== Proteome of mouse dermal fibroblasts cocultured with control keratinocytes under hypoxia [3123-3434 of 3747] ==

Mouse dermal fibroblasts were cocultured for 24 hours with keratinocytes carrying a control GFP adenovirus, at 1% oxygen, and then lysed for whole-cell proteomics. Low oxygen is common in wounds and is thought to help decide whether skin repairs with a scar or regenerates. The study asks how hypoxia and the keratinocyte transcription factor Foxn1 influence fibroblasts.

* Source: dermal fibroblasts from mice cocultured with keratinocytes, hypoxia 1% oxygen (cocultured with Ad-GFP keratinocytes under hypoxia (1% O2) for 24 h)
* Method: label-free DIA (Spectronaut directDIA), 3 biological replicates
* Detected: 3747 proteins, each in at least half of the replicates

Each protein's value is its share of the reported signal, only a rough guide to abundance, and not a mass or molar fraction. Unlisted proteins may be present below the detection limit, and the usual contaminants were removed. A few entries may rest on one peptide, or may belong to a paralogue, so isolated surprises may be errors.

Guk1 (Guanylate kinase) [Q64520]: 15 ppm; Itga2 (Integrin alpha-2) [Q62469]: 15 ppm; Nde1/Ndel1 (Nuclear distribution protein nudE homolog 1) [Q9CZA6]: 15 ppm; Farp2 (FERM, ARHGEF and pleckstrin domain-containing protein 2) [Q91VS8]: 15 ppm; Usp19 (Ubiquitin carboxyl-terminal hydrolase 19) [Q3UJD6]: 15 ppm; Cul9/Cul7 (Cullin-9) [Q80TT8]: 15 ppm; Cdk11b (Cyclin-dependent kinase 11B) [P24788]: 15 ppm; Sh3d19 (SH3 domain-containing protein 19) [Q91X43]: 15 ppm; Krt18 (Keratin, type I cytoskeletal 18) [P05784]: 15 ppm; Ddx42 (ATP-dependent RNA helicase DDX42) [Q810A7]: 15 ppm; Uevld (Ubiquitin-conjugating enzyme E2 variant 3) [Q3U1V6]: 15 ppm; Sirt2 (NAD-dependent protein deacetylase sirtuin-2) [Q8VDQ8]: 15 ppm; Ccdc9 (Coiled-coil domain-containing protein 9) [Q8VC31]: 15 ppm; Trir (Telomerase RNA component interacting RNase) [Q9D735]: 15 ppm; Mrpl17 (Large ribosomal subunit protein bL17m) [Q9D8P4]: 15 ppm; Ubxn6 (UBX domain-containing protein 6) [Q99PL6]: 15 ppm; Rpa1 (Replication protein A 70 kDa DNA-binding subunit) [Q8VEE4]: 15 ppm; Afg2a (ATPase family gene 2 protein homolog A) [Q3UMC0]: 15 ppm; Acap2 (Arf-GAP with coiled-coil, ANK repeat and PH domain-containing protein 2) [Q6ZQK5]: 15 ppm; Ypel5 (Protein yippee-like 5) [P62700]: 15 ppm; Fpgt (Fucose-1-phosphate guanylyltransferase) [G5E8F4]: 15 ppm; Pdzd11 (PDZ domain-containing protein 11) [Q9CZG9]: 15 ppm; Manba (Beta-mannosidase) [Q8K2I4]: 15 ppm; Mtm1 (Myotubularin) [Q9Z2C5]: 15 ppm.
Mcub (Calcium uniporter regulatory subunit MCUb, mitochondrial) [Q810S1]: 15 ppm; Stx2 (Syntaxin-2) [Q00262]: 15 ppm; Taok1 (Serine/threonine-protein kinase TAO1) [Q5F2E8]: 15 ppm; Usp8 (Ubiquitin carboxyl-terminal hydrolase 8) [Q80U87]: 15 ppm; Rbm28 (RNA-binding protein 28) [Q8CGC6]: 15 ppm; Serhl (Serine hydrolase-like protein) [Q9EPB5]: 15 ppm; Sfr1 (Swi5-dependent recombination DNA repair protein 1 homolog) [Q8BP27]: 14 ppm; Card19 (Caspase recruitment domain-containing protein 19) [Q9D1I2]: 14 ppm; Smndc1 (Survival of motor neuron-related-splicing factor 30) [Q8BGT7]: 14 ppm; Tap1 (Antigen peptide transporter 1) [P21958]: 14 ppm; Tinagl1 (Tubulointerstitial nephritis antigen-like) [Q99JR5]: 14 ppm; Gnpat (Dihydroxyacetone phosphate acyltransferase) [P98192]: 14 ppm; Dhx30 (ATP-dependent RNA helicase DHX30) [Q99PU8]: 14 ppm; Sun1 (SUN domain-containing protein 1) [Q9D666]: 14 ppm; Cdc42ep1 (Cdc42 effector protein 1) [Q91W92]: 14 ppm; Cdh1 (Cadherin-1) [P09803]: 14 ppm; Xrn1 (5'-3' exoribonuclease 1) [P97789]: 14 ppm; Nat2 (Arylamine N-acetyltransferase 2) [P50295]: 14 ppm; Hibch (3-hydroxyisobutyryl-CoA hydrolase, mitochondrial) [Q8QZS1]: 14 ppm; Yes1 (Tyrosine-protein kinase Yes) [Q04736]: 14 ppm; Itgbl1 (Integrin beta-like protein 1) [Q8VDV0]: 14 ppm; Lmbrd1 (Lysosomal cobalamin transport escort protein LMBD1) [Q8K0B2]: 14 ppm; Ergic3 (Endoplasmic reticulum-Golgi intermediate compartment protein 3) [Q9CQE7]: 14 ppm; Kdm1a (Lysine-specific histone demethylase 1A) [Q6ZQ88]: 14 ppm.
Xpo7 (Exportin-7) [Q9EPK7]: 14 ppm; Ca13 (Carbonic anhydrase 13) [Q9D6N1]: 14 ppm; Sec11c (Signal peptidase complex catalytic subunit SEC11C) [Q9D8V7]: 14 ppm; Mrps9 (Small ribosomal subunit protein uS9m) [Q9D7N3]: 14 ppm; Tsfm (Elongation factor Ts, mitochondrial) [Q9CZR8]: 14 ppm; Dr1 (Protein Dr1) [Q91WV0]: 14 ppm; Rpap3 (RNA polymerase II-associated protein 3) [Q9D706]: 14 ppm; Ldb3 (LIM domain-binding protein 3) [Q9JKS4]: 14 ppm; Cdc42se2 (CDC42 small effector protein 2) [Q8BGH7]: 14 ppm; Rab3gap1 (Rab3 GTPase-activating protein catalytic subunit) [Q80UJ7]: 14 ppm; Steep1 (STING ER exit protein) [Q8VDP2]: 14 ppm; Pc (Pyruvate carboxylase, mitochondrial) [Q05920]: 14 ppm; Dvl2 (Segment polarity protein dishevelled homolog DVL-2) [Q60838]: 14 ppm; Fam117b (Protein FAM117B) [Q3U3E2]: 14 ppm; Xpo5 (Exportin-5) [Q924C1]: 14 ppm; Siae (Sialate O-acetylesterase) [P70665]: 14 ppm; Inppl1 (Phosphatidylinositol 3,4,5-trisphosphate 5-phosphatase 2) [Q6P549]: 14 ppm; Shoc2 (Leucine-rich repeat protein SHOC-2) [O88520]: 14 ppm; Tbc1d23 (TBC1 domain family member 23) [Q8K0F1]: 14 ppm; Tcp11l2 (T-complex protein 11-like protein 2) [Q8K1H7]: 14 ppm; Psmg3 (Proteasome assembly chaperone 3) [Q9CZH3]: 14 ppm; Gosr1 (Golgi SNAP receptor complex member 1) [O88630]: 14 ppm; Heatr5a (HEAT repeat-containing protein 5A) [Q5PRF0]: 14 ppm; Nub1 (NEDD8 ultimate buster 1) [P54729]: 14 ppm.
Wdr44 (WD repeat-containing protein 44) [Q6NVE8]: 14 ppm; Alg9 (Alpha-1,2-mannosyltransferase ALG9) [Q8VDI9]: 14 ppm; Chchd6 (MICOS complex subunit Mic25) [Q91VN4]: 14 ppm; Exosc3 (Exosome complex component RRP40) [Q7TQK4]: 14 ppm; Mettl1 (tRNA (guanine-N(7)-)-methyltransferase) [Q9Z120]: 14 ppm; Kcnab2 (Voltage-gated potassium channel subunit beta-2) [P62482]: 13 ppm; Coro1a (Coronin-1A) [O89053]: 13 ppm; Ddx50 (ATP-dependent RNA helicase DDX50) [Q99MJ9]: 13 ppm; Fbln1 (Fibulin-1) [Q08879]: 13 ppm; Tjp2 (Tight junction protein 2) [Q9Z0U1]: 13 ppm; Tbl3 (Transducin beta-like protein 3) [Q8C4J7]: 13 ppm; Ppp6r3 (Serine/threonine-protein phosphatase 6 regulatory subunit 3) [Q922D4]: 13 ppm; Edc3 (Enhancer of mRNA-decapping protein 3) [Q8K2D3]: 13 ppm; Pde12 (2',5'-phosphodiesterase 12) [Q3TIU4]: 13 ppm; Gigyf2 (GRB10-interacting GYF protein 2) [Q6Y7W8]: 13 ppm; Cfap36 (Cilia- and flagella-associated protein 36) [Q8C6E0]: 13 ppm; Osbpl2 (Oxysterol-binding protein-related protein 2) [Q8BX94]: 13 ppm; Ccny (Cyclin-Y) [Q8BGU5]: 13 ppm; Alg3 (Dol-P-Man:Man(5)GlcNAc(2)-PP-Dol alpha-1,3-mannosyltransferase) [Q8K2A8]: 13 ppm; Clip2 (CAP-Gly domain-containing linker protein 2) [Q9Z0H8]: 13 ppm; Pdp1 ([Pyruvate dehydrogenase [acetyl-transferring]]-phosphatase 1, mitochondrial) [Q3UV70]: 13 ppm; Sdf4 (45 kDa calcium-binding protein) [Q61112]: 13 ppm; Trim29 (Tripartite motif-containing protein 29) [Q8R2Q0]: 13 ppm; Alg1 (Chitobiosyldiphosphodolichol beta-mannosyltransferase) [Q921Q3]: 13 ppm.
Arfrp1 (ADP-ribosylation factor-related protein 1) [Q8BXL7]: 13 ppm; Gfpt2 (Glutamine--fructose-6-phosphate aminotransferase [isomerizing] 2) [Q9Z2Z9]: 13 ppm; Tjap1 (Tight junction-associated protein 1) [Q9DCD5]: 13 ppm; Rbm4/Rbm4b (RNA-binding protein 4) [Q8C7Q4]: 13 ppm; Tgfb3 (Transforming growth factor beta-3 proprotein) [P17125]: 13 ppm; Pom121 (Nuclear envelope pore membrane protein POM 121) [Q8K3Z9]: 13 ppm; Itga6 (Integrin alpha-6) [Q61739]: 13 ppm; Efl1 (Elongation factor-like GTPase 1) [Q8C0D5]: 13 ppm; Ints3 (Integrator complex subunit 3) [Q7TPD0]: 13 ppm; Dnaja4 (DnaJ homolog subfamily A member 4) [Q9JMC3]: 13 ppm; Ptges2 (Prostaglandin E synthase 2) [Q8BWM0]: 13 ppm; Arhgef25 (Rho guanine nucleotide exchange factor 25) [Q9CWR0]: 13 ppm; Golga4 (Golgin subfamily A member 4) [Q91VW5]: 13 ppm; Bckdhb (2-oxoisovalerate dehydrogenase subunit beta, mitochondrial) [Q6P3A8]: 13 ppm; Exoc7 (Exocyst complex component 7) [O35250]: 13 ppm; Dock1 (Dedicator of cytokinesis protein 1) [Q8BUR4]: 13 ppm; Nfatc4 (Nuclear factor of activated T-cells, cytoplasmic 4) [Q8K120]: 13 ppm; Ahctf1 (Protein ELYS) [Q8CJF7]: 13 ppm; Coasy (Bifunctional coenzyme A synthase) [Q9DBL7]: 13 ppm; Wdr6 (tRNA (34-2'-O)-methyltransferase regulator WDR6) [Q99ME2]: 13 ppm; Med23 (Mediator of RNA polymerase II transcription subunit 23) [Q80YQ2]: 13 ppm; Mtmr3 (Phosphatidylinositol-3,5-bisphosphate 3-phosphatase MTMR3) [Q8K296]: 13 ppm; Vps41 (Vacuolar protein sorting-associated protein 41 homolog) [Q5KU39]: 13 ppm; Ripor1 (Rho family-interacting cell polarization regulator 1) [Q68FE6]: 13 ppm.
Prpsap2 (Phosphoribosyl pyrophosphate synthase-associated protein 2) [Q8R574]: 13 ppm; Rad23a (UV excision repair protein RAD23 homolog A) [P54726]: 13 ppm; Hmgn1 (Non-histone chromosomal protein HMG-14) [P18608]: 13 ppm; Srfbp1 (Serum response factor-binding protein 1) [Q9CZ91]: 13 ppm; Epm2aip1 (EPM2A-interacting protein 1) [Q8VEH5]: 13 ppm; Ctif (CBP80/20-dependent translation initiation factor) [Q6PEE2]: 13 ppm; Ttc9c (Tetratricopeptide repeat protein 9C) [Q810A3]: 13 ppm; Phactr4 (Phosphatase and actin regulator 4) [Q501J7]: 13 ppm; Slc25a10 (Mitochondrial dicarboxylate carrier) [Q9QZD8]: 13 ppm; Cux1 (Homeobox protein cut-like 1) [P53564]: 13 ppm; Htra3 (Serine protease HTRA3) [Q9D236]: 13 ppm; Polr2c (DNA-directed RNA polymerase II subunit RPB3) [P97760]: 13 ppm; Trio (Triple functional domain protein) [Q0KL02]: 13 ppm; Atp11a (Phospholipid-transporting ATPase IH) [P98197]: 12 ppm; Gtf2f1 (General transcription factor IIF subunit 1) [Q3THK3]: 12 ppm; Rnf213 (E3 ubiquitin-protein ligase RNF213) [E9Q555]: 12 ppm; Tbc1d22a (TBC1 domain family member 22A) [Q8R5A6]: 12 ppm; Chchd7 (Coiled-coil-helix-coiled-coil-helix domain-containing protein 7) [Q8K2Q5]: 12 ppm; Eml3 (Echinoderm microtubule-associated protein-like 3) [Q8VC03]: 12 ppm; Otud6b (Deubiquitinase OTUD6B) [Q8K2H2]: 12 ppm; Pros1 (Vitamin K-dependent protein S) [Q08761]: 12 ppm; Islr (Immunoglobulin superfamily containing leucine-rich repeat protein) [Q6GU68]: 12 ppm; Tdp1 (Tyrosyl-DNA phosphodiesterase 1) [Q8BJ37]: 12 ppm; Rbbp5 (Retinoblastoma-binding protein 5) [Q8BX09]: 12 ppm.
Tns2 (Tensin-2) [Q8CGB6]: 12 ppm; Pus1 (Pseudouridylate synthase 1 homolog) [Q9WU56]: 12 ppm; Tbc1d2b (TBC1 domain family member 2B) [Q3U0J8]: 12 ppm; Pkd2 (Polycystin-2) [O35245]: 12 ppm; Snx33 (Sorting nexin-33) [Q4VAA7]: 12 ppm; Poglut2 (Protein O-glucosyltransferase 2) [Q9JHP7]: 12 ppm; Uri1 (Unconventional prefoldin RPB5 interactor) [Q3TLD5]: 12 ppm; Uqcrh (Cytochrome b-c1 complex subunit 6, mitochondrial) [P99028]: 12 ppm; Notch2 (Neurogenic locus notch homolog protein 2) [O35516]: 12 ppm; Pex5 (Peroxisomal targeting signal 1 receptor) [O09012]: 12 ppm; Dhx36 (ATP-dependent DNA/RNA helicase DHX36) [Q8VHK9]: 12 ppm; Fkbp14 (Peptidyl-prolyl cis-trans isomerase FKBP14) [P59024]: 12 ppm; Pak4 (Serine/threonine-protein kinase PAK 4) [Q8BTW9]: 12 ppm; Atxn3 (Ataxin-3) [Q9CVD2]: 12 ppm; Cdc23 (Cell division cycle protein 23 homolog) [Q8BGZ4]: 12 ppm; Pih1d1 (PIH1 domain-containing protein 1) [Q9CQJ2]: 12 ppm; Ikbkb (Inhibitor of nuclear factor kappa-B kinase subunit beta) [O88351]: 12 ppm; Trim56 (E3 ubiquitin-protein ligase TRIM56) [Q80VI1]: 12 ppm; Csgalnact1 (Chondroitin sulfate N-acetylgalactosaminyltransferase 1) [Q8BJQ9]: 12 ppm; Arhgef10 (Rho guanine nucleotide exchange factor 10) [Q8C033]: 12 ppm; Rad50 (DNA repair protein RAD50) [P70388]: 12 ppm; Rrp1b (Ribosomal RNA processing protein 1 homolog B) [Q91YK2]: 12 ppm; Mms19 (MMS19 nucleotide excision repair protein homolog) [Q9D071]: 12 ppm; Fam210b (Protein FAM210B, mitochondrial) [Q9D8B6]: 12 ppm.
Nxf1 (Nuclear RNA export factor 1) [Q99JX7]: 12 ppm; Utp18 (U3 small nucleolar RNA-associated protein 18 homolog) [Q5SSI6]: 12 ppm; Cnot7 (CCR4-NOT transcription complex subunit 7) [Q60809]: 12 ppm; L3hypdh (Trans-L-3-hydroxyproline dehydratase) [Q9CXA2]: 12 ppm; Nemf (Ribosome quality control complex subunit NEMF) [Q8CCP0]: 12 ppm; Cpne2 (Copine-2) [P59108]: 12 ppm; Lzic (Protein LZIC) [Q8K3C3]: 12 ppm; Snx27 (Sorting nexin-27) [Q3UHD6]: 12 ppm; Dap3 (Small ribosomal subunit protein mS29) [Q9ER88]: 12 ppm; Znf622 (Cytoplasmic 60S subunit biogenesis factor ZNF622) [Q91VY9]: 12 ppm; Selenos (Selenoprotein S) [Q9BCZ4]: 12 ppm; Igsf10 (Immunoglobulin superfamily member 10) [Q3V1M1]: 12 ppm; Trmt2a (tRNA (uracil-5-)-methyltransferase homolog A) [Q8BNV1]: 12 ppm; Fyco1 (FYVE and coiled-coil domain-containing protein 1) [Q8VDC1]: 12 ppm; Wwc2 (Protein WWC2) [Q6NXJ0]: 12 ppm; Lrrc40 (Leucine-rich repeat-containing protein 40) [Q9CRC8]: 12 ppm; Gipc1 (PDZ domain-containing protein GIPC1) [Q9Z0G0]: 12 ppm; Myo5a (Unconventional myosin-Va) [Q99104]: 12 ppm; Stx16 (Syntaxin-16) [Q8BVI5]: 12 ppm; Insr (Insulin receptor) [P15208]: 12 ppm; Usp10 (Ubiquitin carboxyl-terminal hydrolase 10) [P52479]: 12 ppm; Sp1 (Transcription factor Sp1) [O89090]: 12 ppm; Pxdn (Peroxidasin homolog) [Q3UQ28]: 12 ppm; Bccip (BRCA2 and CDKN1A-interacting protein) [Q9CWI3]: 12 ppm.
mt-Co3 (Cytochrome c oxidase subunit 3) [P00416]: 12 ppm; Itpr3 (Inositol 1,4,5-trisphosphate-gated calcium channel ITPR3) [P70227]: 12 ppm; Loxl3 (Lysyl oxidase homolog 3) [Q9Z175]: 12 ppm; Pgpep1 (Pyroglutamyl-peptidase 1) [Q9ESW8]: 12 ppm; Pnpt1 (Polyribonucleotide nucleotidyltransferase 1, mitochondrial) [Q8K1R3]: 12 ppm; Igfbp3 (Insulin-like growth factor-binding protein 3) [P47878]: 12 ppm; RO60 (RNA-binding protein Ro60) [O08848]: 12 ppm; Sppl2a (Signal peptide peptidase-like 2A) [Q9JJF9]: 12 ppm; Smc1a (Structural maintenance of chromosomes protein 1A) [Q9CU62]: 12 ppm; Mvk (Mevalonate kinase) [Q9R008]: 12 ppm; Trappc11 (Trafficking protein particle complex subunit 11) [B2RXC1]: 12 ppm; Ptcd3 (Small ribosomal subunit protein mS39) [Q14C51]: 12 ppm; Pir (Pirin) [Q9D711]: 12 ppm; Pelo (Protein pelota homolog) [Q80X73]: 12 ppm; Luc7l3 (Luc7-like protein 3) [Q5SUF2]: 12 ppm; Cav2 (Caveolin-2) [Q9WVC3]: 12 ppm; Tp53rkb (EKC/KEOPS complex subunit Tp53rkb) [Q99PW4]: 12 ppm; Akt2 (RAC-beta serine/threonine-protein kinase) [Q60823]: 12 ppm; Akt1s1 (Proline-rich AKT1 substrate 1) [Q9D1F4]: 11 ppm; Las1l (Ribosomal biogenesis protein LAS1L) [A2BE28]: 11 ppm; Xpo4 (Exportin-4) [Q9ESJ0]: 11 ppm; Heatr5b (HEAT repeat-containing protein 5B) [Q8C547]: 11 ppm; Nvl (Nuclear valosin-containing protein-like) [Q9DBY8]: 11 ppm; Antxr2 (Anthrax toxin receptor 2) [Q6DFX2]: 11 ppm.
Rusf1 (RUS family member 1) [Q91W34]: 11 ppm; Pds5b (Sister chromatid cohesion protein PDS5 homolog B) [Q4VA53]: 11 ppm; Tbrg4 (FAST kinase domain-containing protein 4) [Q91YM4]: 11 ppm; Golga7 (Golgin subfamily A member 7) [Q91W53]: 11 ppm; Scly (Selenocysteine lyase) [Q9JLI6]: 11 ppm; Bcl10 (B-cell lymphoma/leukemia 10) [Q9Z0H7]: 11 ppm; Acsl3 (Fatty acid CoA ligase Acsl3) [Q9CZW4]: 11 ppm; Acad11 (Acyl-CoA dehydrogenase family member 11) [Q80XL6]: 11 ppm; Exosc7 (Exosome complex exonuclease RRP42) [Q9D0M0]: 11 ppm; Mccc1 (Methylcrotonoyl-CoA carboxylase subunit alpha, mitochondrial) [Q99MR8]: 11 ppm; Polr2h (DNA-directed RNA polymerases I, II, and III subunit RPABC3) [Q923G2]: 11 ppm; Kctd12 (BTB/POZ domain-containing protein KCTD12) [Q6WVG3]: 11 ppm; Scrn2 (Secernin-2) [Q8VCA8]: 11 ppm; Dnttip2 (Deoxynucleotidyltransferase terminal-interacting protein 2) [Q8R2M2]: 11 ppm; Pdpk1 (3-phosphoinositide-dependent protein kinase 1) [Q9Z2A0]: 11 ppm; Akr1e2 (1,5-anhydro-D-fructose reductase) [Q9DCT1]: 11 ppm; Fundc2 (FUN14 domain-containing protein 2) [Q9D6K8]: 11 ppm; Rtn4rl2 (Reticulon-4 receptor-like 2) [Q7M6Z0]: 11 ppm; Syde1 (Rho GTPase-activating protein SYDE1) [Q9DBZ9]: 11 ppm; Clybl (Citramalyl-CoA lyase, mitochondrial) [Q8R4N0]: 11 ppm; Ptp4a2 (Protein tyrosine phosphatase type IVA 2) [O70274]: 11 ppm; Anapc1 (Anaphase-promoting complex subunit 1) [P53995]: 11 ppm; Znf638 (Zinc finger protein 638) [Q61464]: 11 ppm; Vldlr (Very low-density lipoprotein receptor) [P98156]: 11 ppm.
Ilkap (Integrin-linked kinase-associated serine/threonine phosphatase 2C) [Q8R0F6]: 11 ppm; Myh4 (Myosin-4) [Q5SX39]: 11 ppm; Ikbkg (NF-kappa-B essential modulator) [O88522]: 11 ppm; Mrps21 (Small ribosomal subunit protein bS21m) [P58059]: 11 ppm; Fas (Tumor necrosis factor receptor superfamily member 6) [P25446]: 11 ppm; Pcm1 (Pericentriolar material 1 protein) [Q9R0L6]: 11 ppm; Ralgapb (Ral GTPase-activating protein subunit beta) [Q8BQZ4]: 11 ppm; Polr2a (DNA-directed RNA polymerase II subunit RPB1) [P08775]: 11 ppm; Ubap1 (Ubiquitin-associated protein 1) [Q8BH48]: 11 ppm; Trmt6 (tRNA (adenine(58)-N(1))-methyltransferase non-catalytic subunit TRM6) [Q8CE96]: 11 ppm; Gxylt1 (Glucoside xylosyltransferase 1) [Q3UHH8]: 11 ppm; Impdh1 (Inosine-5'-monophosphate dehydrogenase 1) [P50096]: 11 ppm; Ctdp1 (RNA polymerase II subunit A C-terminal domain phosphatase) [Q7TSG2]: 11 ppm; Atg5 (Autophagy protein 5) [Q99J83]: 10 ppm; Rimoc1 (RAB7A-interacting MON1-CCZ1 complex subunit 1) [Q8BR90]: 10 ppm; Adamts1 (A disintegrin and metalloproteinase with thrombospondin motifs 1) [P97857]: 10 ppm; Nes (Nestin) [Q6P5H2]: 10 ppm; Micu2 (Calcium uptake protein 2, mitochondrial) [Q8CD10]: 10 ppm; Rab11fip5 (Rab11 family-interacting protein 5) [Q8R361]: 10 ppm; Zfp2/Znf182 (Zinc finger protein ZFP2) [P08043]: 10 ppm; Uckl1 (Uridine-cytidine kinase-like 1) [Q91YL3]: 10 ppm; Lancl2 (LanC-like protein 2) [Q9JJK2]: 10 ppm; Macrod1 (ADP-ribose glycohydrolase MACROD1) [Q922B1]: 10 ppm; Pik3c3 (Phosphatidylinositol 3-kinase catalytic subunit type 3) [Q6PF93]: 10 ppm.
Rnf126 (E3 ubiquitin-protein ligase RNF126) [Q91YL2]: 10 ppm; Sipa1 (Signal-induced proliferation-associated protein 1) [P46062]: 10 ppm; Rtf2 (Replication termination factor 2) [Q99K95]: 10 ppm; Rin1 (Ras and Rab interactor 1) [Q921Q7]: 10 ppm; Mxra7 (Matrix-remodeling-associated protein 7) [Q9CZH7]: 10 ppm; Ap4s1 (AP-4 complex subunit sigma-1) [Q9WVL1]: 10 ppm; Uaca (Uveal autoantigen with coiled-coil domains and ankyrin repeats) [Q8CGB3]: 10 ppm; Glyr1 (Cytokine-like nuclear factor N-PAC) [Q922P9]: 10 ppm; Gstk1 (Glutathione S-transferase kappa 1) [Q9DCM2]: 9.9 ppm; Cnot2 (CCR4-NOT transcription complex subunit 2) [Q8C5L3]: 9.9 ppm; Txndc15 (Thioredoxin domain-containing protein 15) [Q6P6J9]: 9.9 ppm; Golph3 (Golgi phosphoprotein 3) [Q9CRA5]: 9.9 ppm; Vps50 (Syndetin) [Q8CI71]: 9.9 ppm; Nme4 (Nucleoside diphosphate kinase, mitochondrial) [Q9WV84]: 9.9 ppm; Gng5 (Guanine nucleotide-binding protein G(I)/G(S)/G(O) subunit gamma-5) [Q80SZ7]: 9.9 ppm; Lrch3 (DISP complex protein LRCH3) [Q8BVU0]: 9.8 ppm; Zw10 (Centromere/kinetochore protein zw10 homolog) [O54692]: 9.8 ppm; Eppk1 (Epiplakin) [Q8R0W0]: 9.8 ppm; Ube2g2 (Ubiquitin-conjugating enzyme E2 G2) [P60605]: 9.8 ppm; Lage3 (EKC/KEOPS complex subunit Lage3) [Q9CR70]: 9.8 ppm; Glmn (Glomulin) [Q8BZM1]: 9.8 ppm; Fuca2 (Plasma alpha-L-fucosidase) [Q99KR8]: 9.7 ppm; Tbce (Tubulin-specific chaperone E) [Q8CIV8]: 9.7 ppm; Commd4 (COMM domain-containing protein 4) [Q9CQ02]: 9.7 ppm.
Ehd3 (EH domain-containing protein 3) [Q9QXY6]: 9.6 ppm; Svep1 (Sushi, von Willebrand factor type A, EGF and pentraxin domain-containing protein 1) [A2AVA0]: 9.6 ppm; Trpv2 (Transient receptor potential cation channel subfamily V member 2) [Q9WTR1]: 9.5 ppm; Dtx3l (E3 ubiquitin-protein ligase DTX3L) [Q3UIR3]: 9.5 ppm; Gabpa (GA-binding protein alpha chain) [Q00422]: 9.5 ppm; Morf4l1 (Mortality factor 4-like protein 1) [P60762]: 9.5 ppm; Apaf1 (Apoptotic protease-activating factor 1) [O88879]: 9.5 ppm; Mtr (Methionine synthase) [A6H5Y3]: 9.5 ppm; Amdhd2 (N-acetylglucosamine-6-phosphate deacetylase) [Q8JZV7]: 9.5 ppm; Ipo8 (Importin-8) [Q7TMY7]: 9.5 ppm; Rchy1 (RING finger and CHY zinc finger domain-containing protein 1) [Q9CR50]: 9.5 ppm; Arhgap35 (Rho GTPase-activating protein 35) [Q91YM2]: 9.5 ppm; Unc119b (Protein unc-119 homolog B) [Q8C4B4]: 9.4 ppm; Otud7b (OTU domain-containing protein 7B) [B2RUR8]: 9.4 ppm; Samd4b (Protein Smaug homolog 2) [Q80XS6]: 9.4 ppm; Rbm26 (RNA-binding protein 26) [Q6NZN0]: 9.4 ppm; Czib (CXXC motif containing zinc binding protein) [Q8BHG2]: 9.4 ppm; Brcc3 (Lys-63-specific deubiquitinase BRCC36) [P46737]: 9.3 ppm; Vegfa (Vascular endothelial growth factor A, long form) [Q00731]: 9.3 ppm; Golm1 (Golgi membrane protein 1) [Q91XA2]: 9.3 ppm; Elp4 (Elongator complex protein 4) [Q9ER73]: 9.3 ppm; Fhl5 (Four and a half LIM domains protein 5) [Q9WTX7]: 9.3 ppm; Smchd1 (Structural maintenance of chromosomes flexible hinge domain-containing protein 1) [Q6P5D8]: 9.3 ppm; Brd2 (Bromodomain-containing protein 2) [Q7JJ13]: 9.2 ppm.